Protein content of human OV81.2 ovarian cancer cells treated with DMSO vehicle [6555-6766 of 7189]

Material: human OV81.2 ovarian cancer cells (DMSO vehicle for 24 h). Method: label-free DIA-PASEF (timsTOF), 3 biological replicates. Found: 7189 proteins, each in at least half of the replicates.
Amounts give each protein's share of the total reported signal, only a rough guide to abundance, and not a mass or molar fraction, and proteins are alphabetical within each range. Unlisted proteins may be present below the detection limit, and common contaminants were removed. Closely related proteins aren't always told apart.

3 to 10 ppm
Gene name	Protein name
AFAP1	Actin filament-associated protein 1
AGO1	Protein argonaute-1
AKTIP	AKT-interacting protein
AP1AR	AP-1 complex-associated regulatory protein
AP3M2	AP-3 complex subunit mu-2
ARR3	Arrestin-C
ARV1	Protein ARV1
ASS1	Argininosuccinate synthase
B4GALT5	Beta-1,4-galactosyltransferase 5
BARD1	BRCA1-associated RING domain protein 1
BLOC1S4	Biogenesis of lysosome-related organelles complex 1 subunit 4
BLZF1	Golgin-45
BRPF3	Bromodomain and PHD finger-containing protein 3
BRWD1	Bromodomain and WD repeat-containing protein 1
C1orf198	Uncharacterized protein C1orf198
CBX2	Chromobox protein homolog 2
CCNY	Cyclin-Y
CD55	Complement decay-accelerating factor
CD58	Lymphocyte function-associated antigen 3
CEBPG	CCAAT/enhancer-binding protein gamma
CELSR2	Cadherin EGF LAG seven-pass G-type receptor 2
CEP295	Centrosomal protein of 295 kDa
CEP41	Centrosomal protein of 41 kDa
CEP76	Centrosomal protein of 76 kDa
CHPF2	Chondroitin sulfate glucuronyltransferase
CNK3/IPCEF1	CNK3/IPCEF1 fusion protein
CNOT4	CCR4-NOT transcription complex subunit 4
COL6A1	Collagen alpha-1(VI) chain
COQ8A	Atypical kinase COQ8A, mitochondrial
CPT1C	Palmitoyl thioesterase CPT1C
CRTC1	CREB-regulated transcription coactivator 1
CSGALNACT2	Chondroitin sulfate N-acetylgalactosaminyltransferase 2
CTSV	Cathepsin L2
CYB5R4	Cytochrome b5 reductase 4
CYFIP2	Cytoplasmic FMR1-interacting protein 2
DAB2IP	Disabled homolog 2-interacting protein
DEDD	Death effector domain-containing protein
DEPDC1	DEP domain-containing protein 1A
DGKE	Diacylglycerol kinase epsilon
DNAH6	Dynein axonemal heavy chain 6
DNLZ	DNL-type zinc finger protein
DNM3	Dynamin-3
DNMT3B	DNA (cytosine-5)-methyltransferase 3B
DYSF	Dysferlin
EAF1	ELL-associated factor 1
EFCAB14	EF-hand calcium-binding domain-containing protein 14
EIF4EBP2	Eukaryotic translation initiation factor 4E-binding protein 2
EPB41L3	Band 4.1-like protein 3
EPDR1	Mammalian ependymin-related protein 1
ERO1B	ERO1-like protein beta
EVI5L	EVI5-like protein
EVL	Ena/VASP-like protein
FAM111B	Serine protease FAM111B
FAM120C	Constitutive coactivator of PPAR-gamma-like protein 2
FAM177A1	Protein FAM177A1
FAM98C	Protein FAM98C
FBH1	F-box DNA helicase 1
FBN1	Fibrillin-1
FBN2	Fibrillin-2
FBXO4	F-box only protein 4
FIG4	Polyphosphoinositide phosphatase
FKBP7	Peptidyl-prolyl cis-trans isomerase FKBP7
FKRP	Ribitol 5-phosphate transferase FKRP
FOXA1	Hepatocyte nuclear factor 3-alpha
FOXRED2	FAD-dependent oxidoreductase domain-containing protein 2
GALNT4	Polypeptide N-acetylgalactosaminyltransferase 4
GMEB1	Glucocorticoid modulatory element-binding protein 1
GMIP	GEM-interacting protein
GNA12	Guanine nucleotide-binding protein subunit alpha-12
GNPTG	N-acetylglucosamine-1-phosphotransferase subunit gamma
GORAB	RAB6-interacting golgin
GPC6	Glypican-6
HAGHL	Hydroxyacylglutathione hydrolase-like protein
HECTD4	Probable E3 ubiquitin-protein ligase HECTD4
HGSNAT	Heparan-alpha-glucosaminide N-acetyltransferase
HOMEZ	Homeobox and leucine zipper protein Homez
HYAL2	Hyaluronidase-2
IFIT3	Interferon-induced protein with tetratricopeptide repeats 3
IFT46	Intraflagellar transport protein 46 homolog
IGFALS	Insulin-like growth factor-binding protein complex acid labile subunit
ING3	Inhibitor of growth protein 3
INTS15	Integrator complex subunit 15
ITGA7	Integrin alpha-7
ITPRIP	Inositol 1,4,5-trisphosphate receptor-interacting protein
JADE1	Protein Jade-1
JARID2	Protein Jumonji
JPH1	Junctophilin-1
KDM1B	Lysine-specific histone demethylase 2
KIAA0930	Uncharacterized protein KIAA0930
KIF13B	Kinesin-like protein KIF13B
KIF18A	Kinesin-like protein KIF18A
KLHL13	Kelch-like protein 13
KLHL15	Kelch-like protein 15
KMT5A	N-lysine methyltransferase KMT5A
LAD1	Ladinin-1
LMF1	Lipase maturation factor 1
LMO7	LIM domain only protein 7
LOXL2	Lysyl oxidase homolog 2
LRRC8C	Volume-regulated anion channel subunit LRRC8C
MANEAL	Glycoprotein endo-alpha-1,2-mannosidase-like protein
MAPK12	Mitogen-activated protein kinase 12
MED6	Mediator of RNA polymerase II transcription subunit 6
MGRN1	E3 ubiquitin-protein ligase MGRN1
MSRB2	Methionine-R-sulfoxide reductase B2, mitochondrial
MTMR14	Phosphatidylinositol-3,5-bisphosphate 3-phosphatase MTMR14
MZT2A	Mitotic-spindle organizing protein 2A
NAT9	Alpha/beta-tubulin-N-acetyltransferase 9
NAV1	Neuron navigator 1
NAXD	ATP-dependent (S)-NAD(P)H-hydrate dehydratase
NDRG1	Protein NDRG1
NF1	Neurofibromin
NFKBIA	NF-kappa-B inhibitor alpha
NLGN2	Neuroligin-2
NR2F2	COUP transcription factor 2
NSUN6	tRNA (cytosine(72)-C(5))-methyltransferase NSUN6
OAS2	2'-5'-oligoadenylate synthase 2
OBI1	ORC ubiquitin ligase 1
OCC1	Overexpressed in colon carcinoma 1 protein
PAX9	Paired box protein Pax-9
PCNX3	Pecanex-like protein 3
PDE4DIP	Myomegalin
PDK2	[Pyruvate dehydrogenase (acetyl-transferring)] kinase isozyme 2, mitochondrial
PFKFB3	6-phosphofructo-2-kinase/fructose-2,6-bisphosphatase 3
PHF1	PHD finger protein 1
PHF21A	PHD finger protein 21A
PHLDA1	Pleckstrin homology-like domain family A member 1
PI4K2B	Phosphatidylinositol 4-kinase type 2-beta
PIAS1	E3 SUMO-protein ligase PIAS1
PIGM	GPI alpha-1,4-mannosyltransferase I, catalytic subunit
PIK3C2B	Phosphatidylinositol 4-phosphate 3-kinase C2 domain-containing subunit beta
PKD2	Polycystin-2
PLD1	Phospholipase D1
PLEKHA1	Pleckstrin homology domain-containing family A member 1
PLEKHA3	Pleckstrin homology domain-containing family A member 3
PLEKHM2	Pleckstrin homology domain-containing family M member 2
PLIN4	Perilipin-4
PLPP2	Phospholipid phosphatase 2
PROS1	Vitamin K-dependent protein S
PSRC1	Proline/serine-rich coiled-coil protein 1
PTOV1	Prostate tumor-overexpressed gene 1 protein
PYURF	Protein preY, mitochondrial
RAB36	Ras-related protein Rab-36
RAB3B	Ras-related protein Rab-3B
RBFA	Putative ribosome-binding factor A, mitochondrial
RIC8B	Chaperone Ric-8B
RLF	Zinc finger protein Rlf
RUSC2	AP-4 complex accessory subunit RUSC2
SAV1	Protein salvador homolog 1
SBF2	Myotubularin-related protein 13
SDHAF4	Succinate dehydrogenase assembly factor 4, mitochondrial
SELENOS	Selenoprotein S
SFR1	Swi5-dependent recombination DNA repair protein 1 homolog
SH3BP4	SH3 domain-binding protein 4
SH3BP5L	SH3 domain-binding protein 5-like
SHB	SH2 domain-containing adapter protein B
SIAE	Sialate O-acetylesterase
SIDT2	SID1 transmembrane family member 2
SLC20A2	Sodium-dependent phosphate transporter 2
SLC25A40	Mitochondrial glutathione transporter SLC25A40
SLC35F6	Solute carrier family 35 member F6
SLC39A14	Metal cation symporter ZIP14
SLCO4A1	Solute carrier organic anion transporter family member 4A1
SMURF2	E3 ubiquitin-protein ligase SMURF2
SNCA	Alpha-synuclein
SPRED2	Sprouty-related, EVH1 domain-containing protein 2
SREBF1	Sterol regulatory element-binding protein 1
SS18L2	SS18-like protein 2
ST6GALNAC4	Alpha-N-acetyl-neuraminyl-2,3-beta-galactosyl-1,3-N-acetyl-galactosaminide alpha-2,6-sialyltransferase
STARD3NL	STARD3 N-terminal-like protein
STEEP1	STING ER exit protein
TBC1D2	TBC1 domain family member 2A
TCEAL5/TCEAL3	Transcription elongation factor A protein-like 5
TCTN3	Tectonic-3
TDRD7	Tudor domain-containing protein 7
TENT2	Poly(A) RNA polymerase GLD2
TESC	Calcineurin B homologous protein 3
TGFBR3	Transforming growth factor beta receptor type 3
THAP4	Peroxynitrite isomerase THAP4
TIMP2	Metalloproteinase inhibitor 2
TLE1	Transducin-like enhancer protein 1
TMCO3	Transmembrane and coiled-coil domain-containing protein 3
TMEM101	Transmembrane protein 101
TMEM131L	Transmembrane protein 131-like
TMEM231	Transmembrane protein 231
TMEM9	Proton-transporting V-type ATPase complex assembly regulator TMEM9
TMSB4Y	Thymosin beta-4, Y-chromosomal
TOMM6	Mitochondrial import receptor subunit TOM6 homolog
TOR2A	Torsin-2A
TPD52L1	Tumor protein D53
TREX1	Three-prime repair exonuclease 1
TRMT13	tRNA:m(4)X modification enzyme TRM13 homolog
TRMT61B	tRNA (adenine(58)-N(1))-methyltransferase, mitochondrial
TSPAN3	Tetraspanin-3
UBXN8	UBX domain-containing protein 8
UNC13B	Protein unc-13 homolog B
USP6NL	USP6 N-terminal-like protein
VPS37B	Vacuolar protein sorting-associated protein 37B
WDR83	WD repeat domain-containing protein 83
XPA	DNA repair protein complementing XP-A cells
YIPF2	Protein YIPF2
YIPF3	Protein YIPF3
ZBED5	Zinc finger BED domain-containing protein 5
ZBTB1	Zinc finger and BTB domain-containing protein 1
ZBTB43	Zinc finger and BTB domain-containing protein 43
ZCRB1	Zinc finger CCHC-type and RNA-binding motif-containing protein 1
ZER1	Protein zer-1 homolog
ZFYVE1	Zinc finger FYVE domain-containing protein 1
ZNF22	Zinc finger protein 22
ZNF280D	Zinc finger protein 280D
ZNF740	Zinc finger protein 740
ZNF8	Zinc finger protein 8
ZNF845	Zinc finger protein 845